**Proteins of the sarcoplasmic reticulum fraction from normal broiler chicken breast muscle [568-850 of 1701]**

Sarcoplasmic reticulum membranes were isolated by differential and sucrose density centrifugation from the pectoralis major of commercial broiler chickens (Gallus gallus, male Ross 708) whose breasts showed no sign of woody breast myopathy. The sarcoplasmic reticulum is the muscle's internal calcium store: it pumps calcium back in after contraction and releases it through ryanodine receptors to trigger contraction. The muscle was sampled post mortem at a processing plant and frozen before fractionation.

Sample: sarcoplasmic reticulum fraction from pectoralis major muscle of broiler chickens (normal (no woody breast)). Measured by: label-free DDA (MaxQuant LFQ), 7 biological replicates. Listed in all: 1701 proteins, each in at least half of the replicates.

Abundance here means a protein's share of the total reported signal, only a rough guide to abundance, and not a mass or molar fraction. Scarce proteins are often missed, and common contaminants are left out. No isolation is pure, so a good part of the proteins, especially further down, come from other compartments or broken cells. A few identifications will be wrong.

| Gene name | Protein name | Abundance (ppm) | Seen in |
| --- | --- | --- | --- |
| KIAA1161 | Myogenesis-regulating glycosidase | 98 | 7/7 |
| PTRF | Leucine zipper protein | 98 | 7/7 |
| CAMK2D | Calcium/calmodulin-dependent protein kinase type II delta chain | 97 | 7/7 |
| VAMP3 | V-SNARE coiled-coil homology domain-containing protein | 97 | 7/7 |
| FAP | Uncharacterized protein | 97 | 7/7 |
| AFG3L2 | AFG3 like matrix AAA peptidase subunit 2 | 96 | 7/7 |
| A0A3Q2U481 | Uncharacterized protein | 96 | 7/7 |
| YWHAH | 14_3_3 domain-containing protein | 95 | 7/7 |
| ANXA7 | Annexin | 95 | 7/7 |
| A0A3Q2U8G4 | SH3 domain-containing protein | 95 | 7/7 |
| PIT54 | Uncharacterized protein | 94 | 7/7 |
| LMAN1L | L-type lectin-like domain-containing protein | 94 | 7/7 |
| SEPT7 | Septin-type G domain-containing protein | 94 | 7/7 |
| RPS7 | 40S ribosomal protein S7 | 94 | 7/7 |
| MYL6 | Myosin light polypeptide 6 | 93 | 7/7 |
| ITGA6 | Integrin alpha-6 | 93 | 7/7 |
| LETM1 | Mitochondrial proton/calcium exchanger protein | 93 | 7/7 |
| MAPRE1 | Microtubule-associated protein RP/EB family member 1 | 92 | 7/7 |
| A0A3Q3A948 | Uncharacterized protein | 91 | 7/7 |
| ADPRHL | ADP-ribosylarginine hydrolase | 91 | 7/7 |
| PLXNA1 | Plexin A1 | 91 | 7/7 |
| PSMD7 | Proteasome 26S subunit, non-ATPase 7 | 91 | 7/7 |
| SUCLG1 | Succinate--CoA ligase | 90 | 7/7 |
| PLIN4 | Perilipin | 90 | 7/7 |
| ABCC9 | ATP binding cassette subfamily C member 9 | 90 | 7/7 |
| MT-ND1 | NADH-ubiquinone oxidoreductase chain 1 | 90 | 7/7 |
| SLC7A5 | Large neutral amino acids transporter small subunit 1 | 90 | 7/7 |
| COPA | Coatomer subunit alpha | 89 | 7/7 |
| COPS3 | COP9 signalosome complex subunit 3 | 89 | 7/7 |
| TUBA8A | Tubulin alpha chain | 88 | 7/7 |
| OCIAD2 | OCIA domain containing 1 | 88 | 7/7 |
| MTX2 | Metaxin 2 | 88 | 7/7 |
| LOC107057310 | NDRG family member 3 | 88 | 7/7 |
| COPS2 | PCI domain-containing protein | 88 | 7/7 |
| CHP1 | Calcineurin B homologous protein 1 | 88 | 7/7 |
| CD47 | Ig-like domain-containing protein | 88 | 7/7 |
| ATP13A1 | Cation-transporting ATPase | 87 | 7/7 |
| RAB11B | Uncharacterized protein | 87 | 7/7 |
| SAR1B | Uncharacterized protein | 87 | 7/7 |
| GPS1 | PCI domain-containing protein | 87 | 7/7 |
| EMC2 | TPR_REGION domain-containing protein | 87 | 7/7 |
| COX6A1 | Cytochrome c oxidase subunit 6A, mitochondrial | 87 | 7/7 |
| AP2B1 | AP complex subunit beta | 86 | 7/7 |
| ARHGAP1 | Rho GTPase activating protein 1 | 86 | 7/7 |
| RTN3 | Reticulon | 86 | 7/7 |
| BST1 | ADP-ribosyl cyclase CD157 | 86 | 7/7 |
| CNPY2 | Saposin B-type domain-containing protein | 85 | 7/7 |
| MVP | Major vault protein | 85 | 7/7 |
| TOMM70 | Translocase of outer mitochondrial membrane 70 | 85 | 7/7 |
| TGM2 | Protein-glutamine gamma-glutamyltransferase 2 | 84 | 7/7 |
| BFIV21 | MHC class I alpha chain 2 | 84 | 7/7 |
| UBE2D2 | Ubiquitin conjugating enzyme E2 D2 | 84 | 7/7 |
| TMSB4X | Thymosin beta | 84 | 7/7 |
| RPLP2 | Ribosomal protein lateral stalk subunit P2 | 83 | 7/7 |
| DAG1 | Peptidase S72 domain-containing protein | 83 | 7/7 |
| UCHL3 | Ubiquitin carboxyl-terminal hydrolase | 83 | 7/7 |
| CAPN1 | Uncharacterized protein | 83 | 7/7 |
| OPA1 | Dynamin-like GTPase OPA1, mitochondrial | 83 | 7/7 |
| NDUFB3 | Uncharacterized protein | 83 | 7/7 |
| CRYL1 | Uncharacterized protein | 82 | 7/7 |
| ATP5E | Uncharacterized protein | 82 | 6/7 |
| RALA | RAS like proto-oncogene A | 82 | 7/7 |
| LNPK | Lunapark, ER junction formation factor | 82 | 7/7 |
| A0A3Q2UEQ5 | Fission, mitochondrial 1 | 82 | 7/7 |
| PPP1R3A | Protein phosphatase 1 regulatory subunit 3A | 82 | 7/7 |
| GNB4 | G protein subunit beta 4 | 81 | 7/7 |
| IMPDH2 | Inosine-5-monophosphate dehydrogenase | 81 | 7/7 |
| mesd | LRP chaperone MESD | 81 | 7/7 |
| MLEC | Malectin | 81 | 7/7 |
| CTNNB1 | Uncharacterized protein | 81 | 7/7 |
| TXNDC5 | Uncharacterized protein | 81 | 7/7 |
| RAP1B | Ras-related protein Rap-1b | 80 | 7/7 |
| LOC424401 | 14 kDa phosphohistidine phosphatase | 80 | 7/7 |
| PGRMC2 | Cytochrome b5 heme-binding domain-containing protein | 80 | 7/7 |
| FABP4 | FABP domain-containing protein | 79 | 7/7 |
| PSMC6 | AAA domain-containing protein | 79 | 7/7 |
| NCEH1 | Neutral cholesterol ester hydrolase 1 | 79 | 7/7 |
| EIF2S3 | Eukaryotic translation initiation factor 2 subunit 3 | 79 | 7/7 |
| MYLK2 | Protein kinase domain-containing protein | 79 | 7/7 |
| IGSF3 | Immunoglobulin superfamily member 3 | 78 | 7/7 |
| GNAO1 | Uncharacterized protein | 78 | 7/7 |
| COPS5 | MPN domain-containing protein | 78 | 7/7 |
| GSTT1L | glutathione transferase | 77 | 7/7 |
| GNAQ | Uncharacterized protein | 77 | 7/7 |
| GNG12 | Guanine nucleotide-binding protein subunit gamma | 77 | 7/7 |
| AGPAT5 | 1-acylglycerol-3-phosphate O-acyltransferase 5 | 76 | 7/7 |
| LRPAP1 | Uncharacterized protein | 76 | 7/7 |
| CSE1L | Chromosome segregation 1 like | 76 | 7/7 |
| TMED5 | GOLD domain-containing protein | 76 | 7/7 |
| RPL10A | Ribosomal protein | 76 | 7/7 |
| SLC25A6 | Uncharacterized protein | 76 | 7/7 |
| LOC107051274 | Ig-like domain-containing protein | 75 | 7/7 |
| PSMC1 | 26S proteasome regulatory subunit 4 | 75 | 7/7 |
| EMC3 | ER membrane protein complex subunit 3 | 75 | 7/7 |
| PPP3CA | Serine/threonine-protein phosphatase | 74 | 7/7 |
| ARPC4 | Actin-related protein 2/3 complex subunit 4 | 74 | 7/7 |
| MICU2 | Mitochondrial calcium uptake 2 | 74 | 7/7 |
| SCN4A | Sodium channel protein | 74 | 7/7 |
| KIF16B | Kinesin family member 16B | 74 | 5/7 |
| NT5E | 5-nucleotidase ecto | 74 | 7/7 |
| RPL4 | Ribos_L4_asso_C domain-containing protein | 73 | 7/7 |
| IGSF9 | Transgelin 2 | 72 | 7/7 |
| PSPH | Uncharacterized protein | 72 | 7/7 |
| HRAS | GTPase HRas | 72 | 7/7 |
| F1P0P3 | Stomatin like 2 | 72 | 7/7 |
| FAM234A | Family with sequence similarity 234 member A | 71 | 7/7 |
| LOC100857858 | Tubulin alpha chain | 71 | 7/7 |
| TIMM8A | zf-Tim10_DDP domain-containing protein | 71 | 7/7 |
| RPL15 | Large ribosomal subunit protein eL15 | 71 | 7/7 |
| HIBADH | 3-hydroxyisobutyrate dehydrogenase | 71 | 7/7 |
| RPS13 | Small ribosomal subunit protein uS15 | 71 | 7/7 |
| C3 | Uncharacterized protein | 71 | 7/7 |
| SLC27A4 | Solute carrier family 27 member 4 | 71 | 7/7 |
| CARNS1 | Carnosine synthase 1 | 70 | 7/7 |
| MYOZ1 | Myozenin 1 | 70 | 7/7 |
| RPS6 | Small ribosomal subunit protein eS6 | 70 | 7/7 |
| PSMB2 | Proteasome subunit beta | 69 | 7/7 |
| EMC7 | ER membrane protein complex subunit 7 | 69 | 7/7 |
| RPL6 | 60S ribosomal protein L6 | 69 | 7/7 |
| ILVBL | IlvB acetolactate synthase like | 69 | 7/7 |
| DES | Desmin | 69 | 7/7 |
| MAP4 | Microtubule-associated protein | 69 | 7/7 |
| COMTD1 | Catechol-O-methyltransferase domain containing 1 | 68 | 7/7 |
| SURF4 | Surfeit locus protein 4 | 68 | 7/7 |
| S100A6 | Protein S100-A6 | 68 | 7/7 |
| ATP6V0A1 | V-type proton ATPase 116 kDa subunit a 1 | 68 | 7/7 |
| USP5 | Ubiquitin carboxyl-terminal hydrolase | 68 | 7/7 |
| BCAP31 | B cell receptor associated protein 31 | 68 | 7/7 |
| POR | NADPH--cytochrome P450 reductase | 68 | 7/7 |
| FKBP3 | Peptidylprolyl isomerase | 67 | 7/7 |
| SEPTIN11 | Septin 11 | 67 | 7/7 |
| TIMM13 | zf-Tim10_DDP domain-containing protein | 67 | 7/7 |
| PGLS | 6-phosphogluconolactonase | 66 | 7/7 |
| ACYP2 | Acylphosphatase-2 | 66 | 7/7 |
| MYL12B | Myosin regulatory light chain 2, smooth muscle minor isoform | 66 | 7/7 |
| TXNDC12 | Thioredoxin domain-containing protein | 66 | 7/7 |
| AHSA1 | Activator of HSP90 ATPase activity 1 | 65 | 7/7 |
| LOC418170 | Aldo_ket_red domain-containing protein | 65 | 7/7 |
| COLEC12 | Collectin-12 | 65 | 7/7 |
| DBI | Acyl-CoA-binding protein | 65 | 7/7 |
| WBP2NL | GRAM domain-containing protein | 65 | 7/7 |
| CRYAB | Alpha-crystallin B chain | 65 | 7/7 |
| MOSPD1 | Motile sperm domain containing 1 | 65 | 7/7 |
| REEP5 | Receptor expression-enhancing protein | 65 | 7/7 |
| NDUFS4 | NADH:ubiquinone oxidoreductase subunit S4 | 65 | 7/7 |
| NDUFB5 | Uncharacterized protein | 64 | 7/7 |
| PPID | Peptidylprolyl isomerase D | 64 | 7/7 |
| CAND1 | Cullin associated and neddylation dissociated 1 | 64 | 7/7 |
| PSMD6 | Proteasome 26S subunit, non-ATPase 6 | 64 | 7/7 |
| RPS14 | Uncharacterized protein | 63 | 7/7 |
| CUL5 | Cullin 5 | 63 | 7/7 |
| RAN | GTP-binding nuclear protein Ran | 63 | 7/7 |
| OTUB1 | Ubiquitin thioesterase | 63 | 7/7 |
| P20763 | Ig lambda chain C region | 63 | 7/7 |
| TMCO1 | Calcium load-activated calcium channel | 62 | 7/7 |
| RPS27A/UBB | Ubiquitin-ribosomal protein eS31 fusion protein | 62 | 7/7 |
| LOC100859645 | Uncharacterized protein | 62 | 7/7 |
| STAT5A | Signal transducer and activator of transcription | 62 | 7/7 |
| UQCRHL | Cytochrome b-c1 complex subunit 6 | 61 | 6/7 |
| LPCAT2 | Uncharacterized protein | 61 | 7/7 |
| PGM2L1 | Phosphoglucomutase 2 like 1 | 61 | 7/7 |
| CCPG1 | Cell cycle progression protein 1 | 61 | 7/7 |
| ogchi | Alpha-1-acid glycoprotein | 61 | 7/7 |
| ART7B | NAD(P)(+)--arginine ADP-ribosyltransferase | 61 | 7/7 |
| DARS | AA_TRNA_LIGASE_II domain-containing protein | 61 | 7/7 |
| LTA4H | Leukotriene A(4) hydrolase | 61 | 7/7 |
| MICU1 | Mitochondrial calcium uptake 1 | 60 | 7/7 |
| TIGAR |  | 60 | 7/7 |
| RAB8B | RAB8B, member RAS oncogene family | 60 | 7/7 |
| GLG1 | Golgi apparatus protein 1 | 60 | 7/7 |
| LOC107050604 | Protein kinase C substrate 80K-H | 60 | 7/7 |
| ADPRH | Uncharacterized protein | 60 | 7/7 |
| ARHGDIB | Uncharacterized protein | 60 | 7/7 |
| TMED2 | GOLD domain-containing protein | 60 | 7/7 |
| MIA3 | SH3 domain-containing protein | 59 | 7/7 |
| HSDL2 | Hydroxysteroid dehydrogenase like 2 | 59 | 7/7 |
| PTRH2 | Uncharacterized protein | 59 | 7/7 |
| HSD17B12 | Hydroxysteroid 17-beta dehydrogenase 12 | 58 | 7/7 |
| PPA1 | Pyrophosphatase (inorganic) 1 | 58 | 7/7 |
| LAMP1 | Lysosome-associated membrane glycoprotein 1 | 58 | 7/7 |
| KIF5B | Kinesin-like protein | 58 | 7/7 |
| ATP6V1E1 | Uncharacterized protein | 58 | 7/7 |
| CEP170P1 | FHA domain-containing protein | 57 | 7/7 |
| SCN2B | Sodium voltage-gated channel beta subunit 2 | 57 | 7/7 |
| MTHFD1L | Methylenetetrahydrofolate dehydrogenase (NADP+ dependent) 1 like | 57 | 7/7 |
| RAB14 | Ras-related protein Rab-14 | 57 | 7/7 |
| TMX3 | Thioredoxin domain-containing protein | 57 | 7/7 |
| RPL12 | Uncharacterized protein | 56 | 7/7 |
| BCAT1 | Branched-chain-amino-acid aminotransferase | 56 | 7/7 |
| SNX3 | PX domain-containing protein | 56 | 7/7 |
| RPS24 | 40S ribosomal protein S24 | 56 | 7/7 |
| LRRC57 | Uncharacterized protein | 56 | 7/7 |
| ACOT9 | Uncharacterized protein | 55 | 7/7 |
| GLO1 | Lactoylglutathione lyase | 55 | 7/7 |
| UBA6 | Ubiquitin like modifier activating enzyme 6 | 55 | 7/7 |
| A0A3Q2U434 | Uncharacterized protein | 55 | 7/7 |
| MYBPH | Myosin-binding protein H | 55 | 7/7 |
| GAAGSD | P-type domain-containing protein | 55 | 7/7 |
| cpsmb7 | Proteasome subunit beta | 55 | 7/7 |
| SPCS3 | Signal peptidase complex subunit 3 | 55 | 7/7 |
| ALDH4A1 | Multifunctional fusion protein | 55 | 7/7 |
| BDH2 | 3-hydroxybutyrate dehydrogenase 2 | 55 | 7/7 |
| RAP2C | Uncharacterized protein | 55 | 7/7 |
| IER3IP1 | Uncharacterized protein | 54 | 7/7 |
| DECR1 | 2,4-dienoyl-CoA reductase 1 | 54 | 7/7 |
| RPS2 | S5 DRBM domain-containing protein | 54 | 7/7 |
| RPL9 | Uncharacterized protein | 54 | 7/7 |
| SARS | AA_TRNA_LIGASE_II domain-containing protein | 54 | 7/7 |
| BAG2 | BCL2 associated athanogene 2 | 54 | 7/7 |
| LOC107049719 | Proteasome subunit beta | 54 | 7/7 |
| PSMD12 | PCI domain-containing protein | 54 | 7/7 |
| RPL27 | Large ribosomal subunit protein eL27 | 53 | 7/7 |
| NT5C1A | 5-nucleotidase, cytosolic IA | 53 | 7/7 |
| RPL11 | Uncharacterized protein | 53 | 7/7 |
| PM20D1 | N-fatty-acyl-amino acid synthase/hydrolase PM20D1 | 52 | 7/7 |
| ATP2B1 | Plasma membrane calcium-transporting ATPase 1 | 52 | 7/7 |
| XPO1 | Importin N-terminal domain-containing protein | 52 | 7/7 |
| CTH | Cystathionine gamma-lyase | 52 | 7/7 |
| BAG3 | BCL2 associated athanogene 3 | 52 | 7/7 |
| PITPNB | Uncharacterized protein | 52 | 7/7 |
| NUDT16L1 | Tudor-interacting repair regulator protein | 52 | 7/7 |
| JPH1 | Junctophilin 1 | 52 | 7/7 |
| SRPRA | SRP54 domain-containing protein | 52 | 7/7 |
| MPI | Mannose-6-phosphate isomerase | 52 | 7/7 |
| TMED7 | GOLD domain-containing protein | 52 | 7/7 |
| RPS15A | Ribosomal protein S15a | 52 | 7/7 |
| TMOD4 | Uncharacterized protein | 52 | 7/7 |
| DUSP3 | Dual specificity protein phosphatase | 51 | 7/7 |
| SACM1L | SAC domain-containing protein | 51 | 7/7 |
| MFGE8 | Uncharacterized protein | 51 | 7/7 |
| SSR3 | Uncharacterized protein | 51 | 7/7 |
| MINPP1 | Multiple inositol polyphosphate phosphatase 1 | 51 | 7/7 |
| ENTPD1 | Uncharacterized protein | 51 | 7/7 |
| AADAC | Arylacetamide deacetylase | 51 | 7/7 |
| KARS | Lysine--tRNA ligase | 51 | 7/7 |
| PGD | 6-phosphogluconate dehydrogenase, decarboxylating | 51 | 7/7 |
| IARS2 | Isoleucine--tRNA ligase, mitochondrial | 50 | 7/7 |
| A0A3Q2TUG2 | Ecm29 proteasome adaptor and scaffold | 50 | 7/7 |
| NAP1L4 | Uncharacterized protein | 50 | 7/7 |
| PLSCR1 | Phospholipid scramblase | 50 | 7/7 |
| AKAP12 | A-kinase anchoring protein 12 | 50 | 7/7 |
| FHL1 | Four and a half LIM domains 1 | 50 | 7/7 |
| CBR3 | Uncharacterized protein | 50 | 7/7 |
| DBT | Dihydrolipoamide acetyltransferase component of pyruvate dehydrogenase complex | 49 | 7/7 |
| CLTA | Clathrin light chain | 49 | 7/7 |
| CAPZB | F-actin-capping protein subunit beta isoforms 1 and 2 | 49 | 7/7 |
| NSFL1C | NSFL1 cofactor p47 | 48 | 7/7 |
| ACSL3 | Acyl-CoA synthetase long chain family member 3 | 48 | 7/7 |
| TXNL1 | PITH domain-containing protein | 48 | 7/7 |
| UCH-L1 | Ubiquitin carboxyl-terminal hydrolase | 48 | 7/7 |
| P08287 | Histone H1.11L | 48 | 7/7 |
| RPS19 | Ribosomal protein S19 | 48 | 7/7 |
| PLS3 | Uncharacterized protein | 48 | 7/7 |
| RAB5B | Ras-related protein Rab-5B | 48 | 7/7 |
| ACTR2 | Actin-related protein 2 | 48 | 7/7 |
| UBE2V1 | Ubiquitin-conjugating enzyme E2 variant 1 | 48 | 7/7 |
| SEC22B | Vesicle-trafficking protein SEC22b | 48 | 7/7 |
| ACTR3 | Actin-related protein 3 | 48 | 7/7 |
| CPT1A | Carnitine palmitoyltransferase I | 48 | 7/7 |
| CHMP6 | Charged multivesicular body protein 6 | 47 | 7/7 |
| TPM4 | Tropomyosin 4 | 47 | 6/7 |
| QDPR | Uncharacterized protein | 47 | 7/7 |
| ITGB5 | Integrin beta | 47 | 7/7 |
| CDC37 | Hsp90 co-chaperone Cdc37 | 47 | 7/7 |
| USP14 | Ubiquitin carboxyl-terminal hydrolase | 47 | 7/7 |
| GPX1 | Glutathione peroxidase | 47 | 7/7 |
| ZNF518B | Zinc finger protein 518B | 46 | 7/7 |
| NAALAD2 | N-acetylated alpha-linked acidic dipeptidase 2 | 46 | 7/7 |
| CADM3 | Cell adhesion molecule 3 | 46 | 7/7 |
| FERMT2 | Fermitin family member 2 | 46 | 7/7 |
| AP2M1 | AP-2 complex subunit mu | 46 | 7/7 |
| ENDOD1 | Endonuclease domain containing 1 | 46 | 7/7 |
| RPL27A | Ribosomal_L18e/L15P domain-containing protein | 46 | 7/7 |
| STT3A | Uncharacterized protein | 46 | 7/7 |
| SELENBP1 | Uncharacterized protein | 46 | 7/7 |
| SFXN1 | Sidoreflexin | 46 | 7/7 |
| CAPG | Capping actin protein, gelsolin like | 46 | 7/7 |
| KLHL31 | Kelch like family member 31 | 46 | 7/7 |
| MAOA | Amine oxidase | 46 | 7/7 |
| C4BPA | Uncharacterized protein | 46 | 7/7 |
| DDB1 | DNA damage-binding protein 1 | 45 | 7/7 |
| ATP1B3 | Sodium/potassium-transporting ATPase subunit beta-3 | 45 | 7/7 |
| LAMB2 | Uncharacterized protein | 45 | 7/7 |